Culture-filtrate proteins of the wheat tan spot fungus Pyrenophora tritici-repentis, Australian race 1 isolate Ptr11137

Pyrenophora tritici-repentis is a necrotrophic fungus that causes tan spot, a leaf-spotting disease of wheat. Race 1 isolates such as this Australian one make host-selective toxins that kill the cells of susceptible wheat. Proteins secreted into the filtrate of a three-week liquid culture in Fries 3 medium were precipitated, split into 24 fractions by isoelectric focusing and identified by LC-MS/MS. Peptides were matched against the predicted proteins of a North American reference isolate, so proteins unique to this isolate may be missed.

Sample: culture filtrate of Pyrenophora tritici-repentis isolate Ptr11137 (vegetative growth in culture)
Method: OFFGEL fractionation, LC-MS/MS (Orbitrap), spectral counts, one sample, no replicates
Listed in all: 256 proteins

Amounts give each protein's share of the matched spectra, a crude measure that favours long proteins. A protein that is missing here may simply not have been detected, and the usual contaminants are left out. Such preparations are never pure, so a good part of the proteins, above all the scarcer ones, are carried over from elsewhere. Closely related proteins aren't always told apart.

rank	gene or accession	protein	abundance (%)
1	PTRT_06266	Pyrenophora tritici-repentis beta-hexosaminidase precursor (615 aa)	4.5
2	PTRT_05885	Pyrenophora tritici-repentis conserved hypothetical protein (131 aa)	3.7
3	PTRT_04889	Pyrenophora tritici-repentis host-selective toxin (115 aa)	3.5
4	PTRT_02372	Pyrenophora tritici-repentis isochorismatase hydrolase (285 aa)	3
5	PTRT_04979	Pyrenophora tritici-repentis conserved hypothetical protein (178 aa)	2.9
6	PTRT_04248	Pyrenophora tritici-repentis isoamyl alcohol oxidase (453 aa)	2.8
7	PTRT_03260	Pyrenophora tritici-repentis hypothetical protein (197 aa)	2.8
8	PTRT_01775	Pyrenophora tritici-repentis catalase B precursor (708 aa)	2.6
9	PTRT_08421	Pyrenophora tritici-repentis exo-beta 1,3 glucanase (788 aa)	2.6
10	PTRT_04245	Pyrenophora tritici-repentis 6-hydroxy-D-nicotine oxidase (559 aa)	1.8
11	PTRT_06647	Pyrenophora tritici-repentis carboxypeptidase S1 (612 aa)	1.8
12	PTRT_11454	Pyrenophora tritici-repentis lactonase (400 aa)	1.8
13	PTRT_00286	Pyrenophora tritici-repentis endochitinase 1 precursor (454 aa)	1.7
14	PTRT_10654	Pyrenophora tritici-repentis hypothetical protein (368 aa)	1.6
15	PTRT_11634	Pyrenophora tritici-repentis conserved hypothetical protein (204 aa)	1.5
16	PTRT_09414	Pyrenophora tritici-repentis beta-glucosidase 1 precursor (740 aa)	1.3
17	PTRT_06364	Pyrenophora tritici-repentis sucrose-6-phosphate hydrolase (639 aa)	1.3
18	PTRT_06944	Pyrenophora tritici-repentis arabinofuranosidase/B-xylosidase precursor (502 aa)	1.3
19	PTRT_10625	Pyrenophora tritici-repentis beta-xylosidase (Exo-beta-(1,4)-xylanase) (332 aa)	1.3
20	PTRT_06788	Pyrenophora tritici-repentis beta-xylosidase (757 aa)	1.3
21	PTRT_08860	Pyrenophora tritici-repentis FAD binding domain containing protein (496 aa)	1.2
22	PTRT_07903	Pyrenophora tritici-repentis conserved hypothetical protein (309 aa)	1.2
23	PTRT_03444	Pyrenophora tritici-repentis exoglucanase-6A precursor (400 aa)	1.2
24	PTRT_07068	Pyrenophora tritici-repentis tripeptidyl-peptidase 1 precursor (610 aa)	1
25	PTRT_00006	Pyrenophora tritici-repentis hypothetical protein (209 aa)	0.99
26	PTRT_04396	Pyrenophora tritici-repentis GPI-anchored cell wall organization protein Ecm33 (393 aa)	0.98
27	PTRT_10860	Pyrenophora tritici-repentis exo-beta-D-glucosaminidase (884 aa)	0.97
28	PTRT_10789	Pyrenophora tritici-repentis heat-stable 19 kDa antigen precursor (137 aa)	0.94
29	PTRT_06890	Pyrenophora tritici-repentis hypothetical protein (215 aa)	0.9
30	PTRT_04250	Pyrenophora tritici-repentis hypothetical protein (170 aa)	0.89
31	PTRT_02864	Pyrenophora tritici-repentis gamma-glutamyltranspeptidase 1 precursor (575 aa)	0.86
32	PTRT_09347	Pyrenophora tritici-repentis conserved hypothetical protein (356 aa)	0.85
33	PTRT_00224	Pyrenophora tritici-repentis beta-glucosidase 2 precursor (720 aa)	0.83
34	PTRT_02321	Pyrenophora tritici-repentis hypothetical protein (172 aa)	0.83
35	PTRT_01078	Pyrenophora tritici-repentis conserved hypothetical protein (483 aa)	0.81
36	PTRT_11212	Pyrenophora tritici-repentis pectinesterase precursor (376 aa)	0.79
37	PTRT_08489	Pyrenophora tritici-repentis chitin binding protein (511 aa)	0.78
38	PTRT_04739	Pyrenophora tritici-repentis conserved hypothetical protein (688 aa)	0.76
39	PTRT_09758	Pyrenophora tritici-repentis conserved hypothetical protein (287 aa)	0.74
40	PTRT_09446	Pyrenophora tritici-repentis cellobiose dehydrogenase (864 aa)	0.7
41	PTRT_10200	Pyrenophora tritici-repentis conserved hypothetical protein (514 aa)	0.7
42	PTRT_09179	Pyrenophora tritici-repentis conserved hypothetical protein (575 aa)	0.69
43	PTRT_04015	Pyrenophora tritici-repentis conserved hypothetical protein (511 aa)	0.69
44	PTRT_08103	Pyrenophora tritici-repentis conserved hypothetical protein (482 aa)	0.69
45	PTRT_02367	Pyrenophora tritici-repentis alpha-glucosidase precursor (906 aa)	0.65
46	PTRT_12011	Pyrenophora tritici-repentis isoamyl alcohol oxidase (598 aa)	0.6
47	PTRT_04120	Pyrenophora tritici-repentis conserved hypothetical protein (794 aa)	0.59
48	PTRT_02238	Pyrenophora tritici-repentis hypothetical protein (216 aa)	0.57
49	PTRT_02693	Pyrenophora tritici-repentis hypothetical protein (121 aa)	0.56
50	PTRT_10924	Pyrenophora tritici-repentis endo-beta-1,6-galactanase (481 aa)	0.53
51	PTRT_03084	Pyrenophora tritici-repentis conserved hypothetical protein (314 aa)	0.53
52	PTRT_05758	Pyrenophora tritici-repentis conserved hypothetical protein (204 aa)	0.52
53	PTRT_09709	Pyrenophora tritici-repentis L-ascorbate oxidase (507 aa)	0.52
54	PTRT_04656	Pyrenophora tritici-repentis endo-1,4-beta-xylanase (423 aa)	0.51
55	PTRT_04025	Pyrenophora tritici-repentis GPI-anchored cell wall beta-1,3-endoglucanase EglC (319 aa)	0.49
56	PTRT_03160	Pyrenophora tritici-repentis dipeptidyl-peptidase 5 precursor (731 aa)	0.46
57	PTRT_06178	Pyrenophora tritici-repentis conserved hypothetical protein (212 aa)	0.44
58	PTRT_04670	Pyrenophora tritici-repentis alpha-glucosidase precursor (1055 aa)	0.44
59	PTRT_07362	Pyrenophora tritici-repentis repressible acid phosphatase (442 aa)	0.44
60	PTRT_00929	Pyrenophora tritici-repentis GPI anchored CFEM domain containing protein (202 aa)	0.44
61	PTRT_00289	Pyrenophora tritici-repentis carboxypeptidase cpdS precursor (549 aa)	0.43
62	PTRT_00787	Pyrenophora tritici-repentis cytosolic Cu/Zn superoxide dismutase (246 aa)	0.43
63	PTRT_10761	Pyrenophora tritici-repentis conserved hypothetical protein (544 aa)	0.43
64	PTRT_11442	Pyrenophora tritici-repentis extracellular cell wall glucanase Crf1/allergen Asp F9 (438 aa)	0.41
65	PTRT_08331	Pyrenophora tritici-repentis 6-phosphogluconolactonase (390 aa)	0.41
66	PTRT_10683	Pyrenophora tritici-repentis conserved hypothetical protein (563 aa)	0.4
67	PTRT_09352	Pyrenophora tritici-repentis hypothetical protein (162 aa)	0.4
68	PTRT_06962	Pyrenophora tritici-repentis endochitinase 1 precursor (428 aa)	0.4
69	PTRT_00406	Pyrenophora tritici-repentis phosphorylcholine phosphatase (358 aa)	0.4
70	PTRT_06607	Pyrenophora tritici-repentis conserved hypothetical protein (311 aa)	0.4
71	PTRT_01483	Pyrenophora tritici-repentis acetylcholinesterase precursor (691 aa)	0.38
72	PTRT_11379	Pyrenophora tritici-repentis conserved hypothetical protein (168 aa)	0.37
73	PTRT_09764	Pyrenophora tritici-repentis glycosyl hydrolase (768 aa)	0.36
74	PTRT_10925	Pyrenophora tritici-repentis invertase precursor (582 aa)	0.36
75	PTRT_06749	Pyrenophora tritici-repentis choline dehydrogenase, mitochondrial precursor (604 aa)	0.36
76	PTRT_08382	Pyrenophora tritici-repentis aldose 1-epimerase (382 aa)	0.35
77	PTRT_02796	Pyrenophora tritici-repentis conserved hypothetical protein (213 aa)	0.34
78	PTRT_07822	Pyrenophora tritici-repentis alpha-L-arabinofuranosidase precursor (356 aa)	0.34
79	PTRT_11169	Pyrenophora tritici-repentis FAD binding domain containing protein (620 aa)	0.33
80	PTRT_05366	Pyrenophora tritici-repentis conserved hypothetical protein (524 aa)	0.33
81	PTRT_04213	Pyrenophora tritici-repentis conserved hypothetical protein (171 aa)	0.33
82	PTRT_05143	Pyrenophora tritici-repentis endoglucanase 1 (494 aa)	0.32
83	PTRT_01484	Pyrenophora tritici-repentis lysophospholipase 3 precursor (576 aa)	0.32
84	PTRT_00900	Pyrenophora tritici-repentis glucan 1,3-beta-glucosidase precursor (306 aa)	0.31
85	PTRT_00082	Pyrenophora tritici-repentis mannosyl-oligosaccharide 1,2-alpha-mannosidase precursor (518 aa)	0.29
86	PTRT_06433	Pyrenophora tritici-repentis acetylcholinesterase precursor (551 aa)	0.29
87	PTRT_10207	Pyrenophora tritici-repentis endo-1,4-beta-xylanase B precursor (222 aa)	0.29
88	PTRT_06937	Pyrenophora tritici-repentis predicted protein (1434 aa)	0.29
89	PTRT_02410	Pyrenophora tritici-repentis carboxypeptidase S1 (581 aa)	0.27
90	PTRT_09700	Pyrenophora tritici-repentis para-nitrobenzyl esterase (576 aa)	0.27
91	PTRT_08089	Pyrenophora tritici-repentis conserved hypothetical protein (214 aa)	0.27
92	PTRT_08266	Pyrenophora tritici-repentis hypothetical protein (167 aa)	0.27
93	PTRT_05477	Pyrenophora tritici-repentis choline dehydrogenase (580 aa)	0.26
94	PTRT_08196	Pyrenophora tritici-repentis rhamnogalacturonan acetylesterase precursor (269 aa)	0.25
95	PTRT_04261	Pyrenophora tritici-repentis copper radical oxidase (924 aa)	0.25
96	PTRT_01367	Pyrenophora tritici-repentis acetylcholinesterase precursor (609 aa)	0.24
97	PTRT_03714	Pyrenophora tritici-repentis beta-1,3-exoglucanase (858 aa)	0.23
98	PTRT_00611	Pyrenophora tritici-repentis Poly(3-hydroxybutyrate) depolymerase (318 aa)	0.23
99	PTRT_03887	Pyrenophora tritici-repentis tripeptidyl-peptidase 1 precursor (597 aa)	0.23
100	PTRT_11560	Pyrenophora tritici-repentis alpha-arabinofuranosidase II (369 aa)	0.23
101	PTRT_01459	Pyrenophora tritici-repentis aldose 1-epimerase (393 aa)	0.23
102	PTRT_00288	Pyrenophora tritici-repentis tripeptidyl-peptidase 1 precursor (582 aa)	0.23
103	PTRT_05761	Pyrenophora tritici-repentis alpha-glucosidase precursor (914 aa)	0.22
104	PTRT_11481	Pyrenophora tritici-repentis beta-hexosaminidase beta chain precursor (536 aa)	0.21
105	PTRT_11094	Pyrenophora tritici-repentis aspergillopepsin A precursor (428 aa)	0.2
106	PTRT_02260	Pyrenophora tritici-repentis hypothetical protein (407 aa)	0.2
107	PTRT_06665	Pyrenophora tritici-repentis glutamyl-tRNA(Gln) amidotransferase subunit A (548 aa)	0.19
108	PTRT_05379	Pyrenophora tritici-repentis expression library immunization antigen 1 (219 aa)	0.19
109	PTRT_06885	Pyrenophora tritici-repentis phosphoglycerate mutase family protein (350 aa)	0.18
110	PTRT_06408	Pyrenophora tritici-repentis ribonuclease M (408 aa)	0.18
111	PTRT_05219	Pyrenophora tritici-repentis para-nitrobenzyl esterase (530 aa)	0.18
112	PTRT_10787	Pyrenophora tritici-repentis conserved hypothetical protein (214 aa)	0.18
113	PTRT_11251	Pyrenophora tritici-repentis beta-galactosidase precursor (925 aa)	0.17
114	PTRT_03171	Pyrenophora tritici-repentis conserved hypothetical protein (179 aa)	0.17
115	PTRT_09503	Pyrenophora tritici-repentis alpha-N-arabinofuranosidase A precursor (680 aa)	0.17
116	PTRT_11019	Pyrenophora tritici-repentis ABC-type amino acid transporter (289 aa)	0.17
117	PTRT_04596	Pyrenophora tritici-repentis conserved hypothetical protein (540 aa)	0.17
118	PTRT_06141	Pyrenophora tritici-repentis acetylxylan esterase precursor (229 aa)	0.16
119	PTRT_06401	Pyrenophora tritici-repentis feruloyl esterase B precursor (555 aa)	0.16
120	PTRT_07669	Pyrenophora tritici-repentis predicted protein (290 aa)	0.16
121	PTRT_02358	Pyrenophora tritici-repentis oryzin precursor (399 aa)	0.16
122	PTRT_11218	Pyrenophora tritici-repentis polygalacturonase precursor (391 aa)	0.16
123	PTRT_11301	Pyrenophora tritici-repentis GDSL lipase/acylhydrolase family protein (357 aa)	0.16
124	PTRT_09226	Pyrenophora tritici-repentis 1,3-beta-glucanosyltransferase gel3 precursor (560 aa)	0.16
125	PTRT_05042	Pyrenophora tritici-repentis alpha-amylase A type-3 precursor (588 aa)	0.15
126	PTRT_03079	Pyrenophora tritici-repentis conserved hypothetical protein (167 aa)	0.15
127	PTRT_00739	Pyrenophora tritici-repentis beta-galactosidase precursor (1011 aa)	0.15
128	PTRT_10528	Pyrenophora tritici-repentis conserved hypothetical protein (180 aa)	0.15
129	PTRT_10246	Pyrenophora tritici-repentis conserved hypothetical protein (371 aa)	0.15
130	PTRT_10073	Pyrenophora tritici-repentis beta-glucosidase (664 aa)	0.15
131	PTRT_03637	Pyrenophora tritici-repentis candidapepsin-4 precursor (481 aa)	0.14
132	PTRT_00631	Pyrenophora tritici-repentis hypothetical protein (118 aa)	0.14
133	PTRT_10607	Pyrenophora tritici-repentis dipeptidyl-peptidase V precursor (672 aa)	0.14
134	PTRT_05679	Pyrenophora tritici-repentis beta-galactosidase (1010 aa)	0.14
135	PTRT_02188	Pyrenophora tritici-repentis glucanase B (452 aa)	0.14
136	PTRT_02639	Pyrenophora tritici-repentis conserved hypothetical protein (207 aa)	0.14
137	PTRT_08966	Pyrenophora tritici-repentis aspergillopepsin A precursor (380 aa)	0.14
138	PTRT_04657	Pyrenophora tritici-repentis feruloyl esterase B precursor (552 aa)	0.13
139	PTRT_01634	Pyrenophora tritici-repentis oxalate decarboxylase oxdD (363 aa)	0.13
140	PTRT_06505	Pyrenophora tritici-repentis predicted protein (295 aa)	0.13
141	PTRT_04455	Pyrenophora tritici-repentis 3-phytase A precursor (558 aa)	0.12
142	PTRT_03615	Pyrenophora tritici-repentis conserved hypothetical protein (549 aa)	0.12
143	PTRT_07175	Pyrenophora tritici-repentis glyoxal oxidase (826 aa)	0.12
144	PTRT_00711	Pyrenophora tritici-repentis laccase-1 precursor (600 aa)	0.12
145	PTRT_04106	Pyrenophora tritici-repentis peptide-N4-(N-acetyl-beta-glucosaminyl)asparagine amidase A (853 aa)	0.11
146	PTRT_05309	Pyrenophora tritici-repentis para-nitrobenzyl esterase (584 aa)	0.11
147	PTRT_01474	Pyrenophora tritici-repentis conserved hypothetical protein (213 aa)	0.11
148	PTRT_01835	Pyrenophora tritici-repentis conserved hypothetical protein (261 aa)	0.11
149	PTRT_10668	Pyrenophora tritici-repentis hypothetical protein (133 aa)	0.11
150	PTRT_09194	Pyrenophora tritici-repentis GPI-anchored cell wall beta-1,3-endoglucanase EglC (411 aa)	0.11
151	PTRT_06615	Pyrenophora tritici-repentis conserved hypothetical protein (315 aa)	0.1
152	PTRT_00907	Pyrenophora tritici-repentis CIA30 family protein (254 aa)	0.1
153	PTRT_06324	Pyrenophora tritici-repentis acetylcholinesterase precursor (579 aa)	0.1
154	PTRT_10193	Pyrenophora tritici-repentis conserved hypothetical protein (301 aa)	0.097
155	PTRT_05148	Pyrenophora tritici-repentis choline dehydrogenase (607 aa)	0.097
156	PTRT_01266	Pyrenophora tritici-repentis glucan 1,3-beta-glucosidase precursor (440 aa)	0.097
157	PTRT_03682	Pyrenophora tritici-repentis choline dehydrogenase (614 aa)	0.097
158	PTRT_08512	Pyrenophora tritici-repentis choline dehydrogenase (647 aa)	0.097
159	PTRT_07961	Pyrenophora tritici-repentis 1,3(4)-beta-glucanase (504 aa)	0.093
160	PTRT_01240	Pyrenophora tritici-repentis hypothetical protein (175 aa)	0.093
161	PTRT_04443	Pyrenophora tritici-repentis hypothetical protein (253 aa)	0.093
162	PTRT_06313	Pyrenophora tritici-repentis 1,3-beta-glucanosyltransferase gel4 precursor (536 aa)	0.093
163	PTRT_05481	Pyrenophora tritici-repentis glutaminase GtaA (560 aa)	0.089
164	PTRT_05787	Pyrenophora tritici-repentis periplasmic beta-glucosidase precursor (759 aa)	0.089
165	PTRT_06785	Pyrenophora tritici-repentis leucine rich repeat protein (305 aa)	0.089
166	PTRT_09643	Pyrenophora tritici-repentis para-nitrobenzyl esterase (601 aa)	0.084
167	PTRT_10383	Pyrenophora tritici-repentis six-hairpin glycosidase (672 aa)	0.084
168	PTRT_08551	Pyrenophora tritici-repentis stress response protein Rds1 (507 aa)	0.084
169	PTRT_00921	Pyrenophora tritici-repentis conserved hypothetical protein (473 aa)	0.084
170	PTRT_05210	Pyrenophora tritici-repentis extracellular invertase (630 aa)	0.08
171	PTRT_00270	Pyrenophora tritici-repentis alpha-galactosidase (1048 aa)	0.08
172	PTRT_07078	Pyrenophora tritici-repentis mixed-linked glucanase precursor (341 aa)	0.075
173	PTRT_07433	Pyrenophora tritici-repentis Cip1 (226 aa)	0.075
174	PTRT_03946	Pyrenophora tritici-repentis isoamyl alcohol oxidase (566 aa)	0.071
175	PTRT_10681	Pyrenophora tritici-repentis pectin methylesterase (383 aa)	0.066
176	PTRT_05975	Pyrenophora tritici-repentis conserved hypothetical protein (268 aa)	0.066
177	PTRT_09956	Pyrenophora tritici-repentis beta-N-acetylhexosaminidase (776 aa)	0.066
178	PTRT_05819	Pyrenophora tritici-repentis endoglucanase E precursor (350 aa)	0.062
179	PTRT_03848	Pyrenophora tritici-repentis alpha-galactosidase 5 precursor (507 aa)	0.062
180	PTRT_10950	Pyrenophora tritici-repentis 3-phytase B precursor (556 aa)	0.062
181	PTRT_10696	Pyrenophora tritici-repentis lactonohydrolase (363 aa)	0.062
182	PTRT_09963	Pyrenophora tritici-repentis conserved hypothetical protein (607 aa)	0.058
183	PTRT_00284	Pyrenophora tritici-repentis polygalacturonase 1 precursor (368 aa)	0.058
184	PTRT_08356	Pyrenophora tritici-repentis acid trehalase (1014 aa)	0.058
185	PTRT_05826	Pyrenophora tritici-repentis conserved hypothetical protein (288 aa)	0.053
186	PTRT_11367	Pyrenophora tritici-repentis FAD binding domain containing protein (533 aa)	0.053
187	PTRT_11133	Pyrenophora tritici-repentis trehalase precursor (672 aa)	0.053
188	PTRT_02032	Pyrenophora tritici-repentis conserved hypothetical protein (548 aa)	0.053
189	PTRT_07674	Pyrenophora tritici-repentis beta-xylosidase (762 aa)	0.053
190	PTRT_07350	Pyrenophora tritici-repentis 3-carboxymuconate cyclase (384 aa)	0.053
191	PTRT_05562	Pyrenophora tritici-repentis hypothetical protein (157 aa)	0.053
192	PTRT_00366	Pyrenophora tritici-repentis conserved hypothetical protein (462 aa)	0.053
193	PTRT_06274	Pyrenophora tritici-repentis endoglucanase A precursor (239 aa)	0.049
194	PTRT_04427	Pyrenophora tritici-repentis PAF acetylhydrolase family protein (382 aa)	0.049
195	PTRT_03027	Pyrenophora tritici-repentis aminopeptidase Y precursor (510 aa)	0.044
196	PTRT_00917	Pyrenophora tritici-repentis conserved hypothetical protein (164 aa)	0.044
197	PTRT_11224	Pyrenophora tritici-repentis beta-glucosidase 2 precursor (818 aa)	0.044
198	PTRT_08122	Pyrenophora tritici-repentis ribonuclease T2 precursor (327 aa)	0.044
199	PTRT_03069	Pyrenophora tritici-repentis conserved hypothetical protein (154 aa)	0.044
200	PTRT_08335	Pyrenophora tritici-repentis conserved hypothetical protein (173 aa)	0.044
201	PTRT_09530	Pyrenophora tritici-repentis endo-1,4-beta-xylanase precursor (330 aa)	0.044
202	PTRT_10490	Pyrenophora tritici-repentis aspergillopepsin A precursor (403 aa)	0.04
203	PTRT_05650	Pyrenophora tritici-repentis mannan endo-1,6-alpha-mannosidase DCW1 precursor (450 aa)	0.04
204	PTRT_09454	Pyrenophora tritici-repentis conserved hypothetical protein (180 aa)	0.04
205	PTRT_06028	Pyrenophora tritici-repentis predicted protein (239 aa)	0.035
206	PTRT_08485	Pyrenophora tritici-repentis major royal jelly protein (419 aa)	0.035
207	PTRT_08443	Pyrenophora tritici-repentis beta-1,3-mannanase (378 aa)	0.035
208	PTRT_01936	Pyrenophora tritici-repentis conserved hypothetical protein (602 aa)	0.035
209	PTRT_01333	Pyrenophora tritici-repentis carboxypeptidase S1 (471 aa)	0.035
210	PTRT_01550	Pyrenophora tritici-repentis cytochrome b2, mitochondrial precursor (414 aa)	0.035
211	PTRT_04038	Pyrenophora tritici-repentis hypothetical protein (145 aa)	0.035
212	PTRT_06174	Pyrenophora tritici-repentis conserved hypothetical protein (690 aa)	0.035
213	PTRT_10157	Pyrenophora tritici-repentis conserved hypothetical protein (400 aa)	0.035
214	PTRT_09537	Pyrenophora tritici-repentis hypothetical protein (206 aa)	0.031
215	PTRT_07466	Pyrenophora tritici-repentis hypothetical protein (158 aa)	0.031
216	PTRT_01482	Pyrenophora tritici-repentis alpha/beta hydrolase fold domain containing protein (336 aa)	0.031
217	PTRT_10678	Pyrenophora tritici-repentis glucan 1,3-beta-glucosidase precursor (407 aa)	0.031
218	PTRT_06392	Pyrenophora tritici-repentis bifunctional protein GAL10 (334 aa)	0.031
219	PTRT_01241	Pyrenophora tritici-repentis hypothetical protein (398 aa)	0.031
220	PTRT_05688	Pyrenophora tritici-repentis endoglucanase 1 precursor (278 aa)	0.031
221	PTRT_04850	Pyrenophora tritici-repentis conserved hypothetical protein (163 aa)	0.031
222	PTRT_10162	Pyrenophora tritici-repentis cellobiose dehydrogenase (480 aa)	0.031
223	PTRT_07043	Pyrenophora tritici-repentis beta-glucosidase 2 precursor (870 aa)	0.031
224	PTRT_00052	Pyrenophora tritici-repentis chitin deacetylase (243 aa)	0.027
225	PTRT_01274	Pyrenophora tritici-repentis isoamyl alcohol oxidase (585 aa)	0.027
226	PTRT_04849	Pyrenophora tritici-repentis conserved hypothetical protein (632 aa)	0.027
227	PTRT_07425	Pyrenophora tritici-repentis FAD binding domain containing protein (487 aa)	0.027
228	PTRT_08468	Pyrenophora tritici-repentis acetylcholinesterase precursor (537 aa)	0.027
229	PTRT_05672	Pyrenophora tritici-repentis conserved hypothetical protein (202 aa)	0.027
230	PTRT_04328	Pyrenophora tritici-repentis conserved hypothetical protein (324 aa)	0.027
231	PTRT_02002	Pyrenophora tritici-repentis spherulin-1B precursor (276 aa)	0.027
232	PTRT_11123	Pyrenophora tritici-repentis trypsin precursor (265 aa)	0.022
233	PTRT_00851	Pyrenophora tritici-repentis major royal jelly protein (435 aa)	0.022
234	PTRT_11714	Pyrenophora tritici-repentis conserved hypothetical protein (800 aa)	0.022
235	PTRT_11464	Pyrenophora tritici-repentis hypothetical protein (475 aa)	0.022
236	PTRT_02537	Pyrenophora tritici-repentis hypothetical protein (192 aa)	0.018
237	PTRT_09037	Pyrenophora tritici-repentis exoglucanase 1 precursor (459 aa)	0.018
238	PTRT_11888	Pyrenophora tritici-repentis hypothetical protein (86 aa)	0.018
239	PTRT_07841	Pyrenophora tritici-repentis conserved hypothetical protein (238 aa)	0.018
240	PTRT_04959	Pyrenophora tritici-repentis acetylxylan esterase precursor (452 aa)	0.018
241	PTRT_04285	Pyrenophora tritici-repentis endoglucanase precursor (334 aa)	0.018
242	PTRT_02990	Pyrenophora tritici-repentis conserved hypothetical protein (194 aa)	0.018
243	PTRT_06657	Pyrenophora tritici-repentis glycosyl hydrolase (765 aa)	0.018
244	PTRT_10899	Pyrenophora tritici-repentis conserved hypothetical protein (148 aa)	0.018
245	PTRT_08785	Pyrenophora tritici-repentis endo-1,4-beta-xylanase precursor (354 aa)	0.018
246	PTRT_07790	Pyrenophora tritici-repentis conserved hypothetical protein (104 aa)	0.018
247	PTRT_04515	Pyrenophora tritici-repentis conserved hypothetical protein (548 aa)	0.018
248	PTRT_08734	Pyrenophora tritici-repentis cholinesterase precursor (544 aa)	0.018
249	PTRT_06789	Pyrenophora tritici-repentis alpha-galactosidase precursor (545 aa)	0.018
250	PTRT_10721	Pyrenophora tritici-repentis BNR/Asp-box repeat domain containing protein (382 aa)	0.013
251	PTRT_00469	Pyrenophora tritici-repentis aspergillopepsin A precursor (468 aa)	0.013
252	PTRT_07880	Pyrenophora tritici-repentis conserved hypothetical protein (1232 aa)	0.013
253	PTRT_08403-R		0.013
254	PTRT_09021	Pyrenophora tritici-repentis seprase (780 aa)	0.013
255	PTRT_09147	Pyrenophora tritici-repentis predicted protein (243 aa)	0.013
256	PTRT_11564	Pyrenophora tritici-repentis vacuolar protease A precursor (400 aa)	0.013

A 115-residue host-selective toxin, likely the ToxA effector made by race 1 isolates, ranks near the top. Enzymes that break down plant cell-wall polysaccharides are prominent, including beta-xylosidases, arabinofuranosidases, beta-glucosidases, an exoglucanase, a pectinesterase and a cellobiose dehydrogenase. Chitinase, beta-1,3-glucanase and beta-hexosaminidase, which act on the fungus's own chitin and glucan wall, also rank high, and many of the listed proteins carry no known function. Values are each protein's share of the sample's spectral counts, not absolute amounts.